**Cstb, Cystatin-B in Cricetulus griseus [G3IKQ6]**

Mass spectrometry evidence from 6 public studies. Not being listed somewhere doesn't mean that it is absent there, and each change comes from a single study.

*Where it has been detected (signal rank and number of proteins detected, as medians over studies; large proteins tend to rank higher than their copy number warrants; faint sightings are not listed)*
CHO cells — rank 260 of 1100 (1 study)
CHO-K1 cells — rank 710 of 4400 (3 studies, 210 to 1400)
V79 cells — rank 1100 of 2200 (1 study)
CHO-K1GS cells — rank 3100 of 4700 (1 study)

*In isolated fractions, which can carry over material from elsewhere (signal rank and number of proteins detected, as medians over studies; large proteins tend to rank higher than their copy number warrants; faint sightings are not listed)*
CHO cells, culture medium — rank 230 of 1400 (1 study)

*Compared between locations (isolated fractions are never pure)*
Cricetulus griseus CHO-K1 cells | small extracellular vesicles vs microvesicles, late death phase | quantified only in MV late death (n=2)
Cricetulus griseus CHO-K1 cells | small extracellular vesicles vs soluble host cell protein, late death phase | quantified only in HCP late death (n=2)